PF3D7_1202300 Dynein heavy chain, putative in Plasmodium falciparum [A0A144A1B4]

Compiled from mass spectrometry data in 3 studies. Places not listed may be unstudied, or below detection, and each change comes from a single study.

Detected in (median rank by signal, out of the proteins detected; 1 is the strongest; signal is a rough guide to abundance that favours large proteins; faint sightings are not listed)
- cultured cells: no. 2100 of 3800 (2 studies, 1900 to 2400)

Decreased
- GID1 knockout vs wild type, in Plasmodium falciparum parasites in cultured human red blood cells, whole cell lysate: 1.6-fold (n=5)
- GID2 knockout vs wild type, in Plasmodium falciparum parasites in cultured human red blood cells, whole cell lysate: 3.9-fold (n=5)
- DPL deletion vs wild type, day 6, in Plasmodium falciparum IGP2 gametocytes in cultured human red blood cells: 4.1-fold (n=4)
- DPL deletion vs wild type, day 9, in Plasmodium falciparum IGP2 gametocytes in cultured human red blood cells: 9.1-fold (n=4)
- DPL deletion vs wild type, day 12, in Plasmodium falciparum IGP2 gametocytes in cultured human red blood cells: 9.5-fold (n=4)

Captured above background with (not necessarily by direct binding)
- Pfs230-FLAG pull-down vs wild-type (untagged) pull-down, in anti-FLAG pull-downs from stage V gametocytes of Plasmodium falciparum NF54/iGP2: 2.2-fold (n=3)